SEL1L Uncharacterized protein, Canis lupus

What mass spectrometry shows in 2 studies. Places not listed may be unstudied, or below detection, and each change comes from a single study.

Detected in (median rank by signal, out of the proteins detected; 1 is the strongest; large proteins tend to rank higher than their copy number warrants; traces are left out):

- endothelial colony-forming cells; #3600 of 7200 (1 study)

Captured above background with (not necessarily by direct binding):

- claudin 11 pull-down vs GFP alone, in anti-GFP pull-downs from MDCK-C7 cells expressing tagged human claudins or GFP: 2.3x (n=4)
- claudin 12 pull-down vs GFP alone, in anti-GFP pull-downs from MDCK-C7 cells expressing tagged human claudins or GFP: 4.8x (n=4)
- claudin 14 pull-down vs GFP alone, in anti-GFP pull-downs from MDCK-C7 cells expressing tagged human claudins or GFP: 2.8x (n=4)
- claudin 2 pull-down vs GFP alone, in anti-GFP pull-downs from MDCK-C7 cells expressing tagged human claudins or GFP: quantified only in Claudin 2 (n=4)
- claudin 5 pull-down vs GFP alone, in anti-GFP pull-downs from MDCK-C7 cells expressing tagged human claudins or GFP: 4.8x (n=4)